Grtp1 Growth hormone-regulated TBC protein 1, Mus musculus

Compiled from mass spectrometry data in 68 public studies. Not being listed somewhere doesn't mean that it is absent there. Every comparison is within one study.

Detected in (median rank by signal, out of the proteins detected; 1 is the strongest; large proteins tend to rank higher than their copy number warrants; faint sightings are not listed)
  MIN6 cells | no. 2000 of 8300 (1 study)
  intestinal epithelial cells | no. 2400 of 7300 (1 study)
  colon epithelium (Mus musculus with Citrobacter rodentium) | no. 2800 of 6300 (1 study)
  colon epithelial cells | no. 3200 of 7300 (2 studies, 2900 to 3500)
  C2C12 myotubes | no. 2500 of 3600 (1 study)
  kidney tubules | no. 3200 of 6100 (2 studies, 3000 to 3400)
  small intestine epithelium | no. 3000 of 4900 (1 study)
  embryonic stem cells | no. 3300 of 5500 (16 studies, middle half 3000 to 3800)
  large intestine | no. 4000 of 7300 (1 study)
  colon | no. 4500 of 8800 (3 studies, 4400 to 5100)
  pluripotent stem cells | no. 4000 of 7000 (1 study)
  gastruloids | no. 3500 of 5000 (1 study)
  kidney | no. 3800 of 5700 (7 studies, 2900 to 5500)
  retina | no. 4100 of 6700 (4 studies, 1300 to 5100)
  pancreatic islets | no. 4700 of 8500 (2 studies, 4600 to 4900)
  jejunum | no. 4500 of 7600 (2 studies, 3000 to 6100)
  hepatocytes | no. 4500 of 7100 (2 studies, 4300 to 4800)
  lung | no. 5100 of 8500 (4 studies, 4400 to 6600)
  intestine | no. 5000 of 8000 (1 study)
  liver | no. 5000 of 7900 (8 studies, middle half 3800 to 5500)
  spinal cord | no. 4800 of 6900 (1 study)
  striatum | no. 5400 of 8800 (1 study)
  subcutaneous adipose tissue | no. 6000 of 8700 (1 study)
  brain | no. 6900 of 9900 (1 study)

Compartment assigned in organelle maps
  plasma membrane | cortical neurons, E14TG2a cells

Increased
  Kdm5b knockout pool vs wild type — immortalized adult-derived mouse microglial (IMG) cells — 1.8× (n=3)
  4 weeks vs 1 week of age — kidney of C57BL/6J mice — 1.5× (n=10)
  arachidonic acid-rich ARASCO oil diet vs standard HFFC diet, in Faah S268D knock-in mice — liver of adult mice fed a high-fat, high-fructose, high-cholesterol (HFFC) diet — 1.6× (n=7)

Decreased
  T-cadherin siRNA vs control siRNA — C2C12 mouse myotubes — 1.6× (n=4)
  sorafenib vs DMSO — C2C12 mouse myotubes — quantified only in DMSO control (n=3)
  wild-type C. rodentium-attached cells (6 dpi) vs uninfected — EpCAM+ colonic epithelial cells sorted from distal colon of C57BL/6 mice — 1.6× (n=3)
  CRM12 C. rodentium-attached cells (6 dpi) vs uninfected — EpCAM+ colonic epithelial cells sorted from distal colon of C57BL/6 mice — 1.4× (n=3)
  C. rodentium-attached vs non-attached cells, wild-type infection at 6 dpi — EpCAM+ colonic epithelial cells sorted from distal colon of C57BL/6 mice — 1.3× (n=3)
  serum/LIF steady state vs 2iL ground state — mouse E14Tg2a embryonic stem cells — 1.5× (n=3)
  epiblast-like stem cells (72 h) vs 2iL ground state — mouse E14Tg2a embryonic stem cells — 2.2× (n=3)
  2iL to serum/LIF for 1 day vs 2iL — mouse E14Tg2a embryonic stem cells — 1.8× (n=3)
  2iL to serum/LIF for 3 days vs 2iL — mouse E14Tg2a embryonic stem cells — 1.6× (n=3)
  2iL to serum/LIF for 7 days vs 2iL — mouse E14Tg2a embryonic stem cells — 1.5× (n=3)
  48 h vs 0 h — mouse embryonic stem cell-derived gastruloids — 1.6× (n=3)
  96 h vs 0 h — mouse embryonic stem cell-derived gastruloids — quantified only in 0 h (n=3)
  120 h vs 0 h — mouse embryonic stem cell-derived gastruloids — quantified only in 0 h (n=3)
  ischemia-reperfusion injury vs sham, both on control diet — kidney of male mice — 2.1× (n=3)
  hepatocyte Tsc1 knockout with RagA GTP vs wild type — livers of adult female mice after 24 h fasting — 1.3× (n=4)
  liver-specific Lonp1 knockout vs wild type — liver of mice — 1.6× (n=3)
  bleomycin-induced fibrosis at day 28 vs healthy day 0 — lung tissue of mice — 2.1× (n=4)
  cerulein-induced acute pancreatitis vs sham — pancreas of mice — 1.7× (n=6)

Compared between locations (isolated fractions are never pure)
  kidney vs brain — Mus musculus — 2.5× higher (n=2)
  nucleus vs whole cell input — mouse neural stem cells — 2.1× higher (n=4)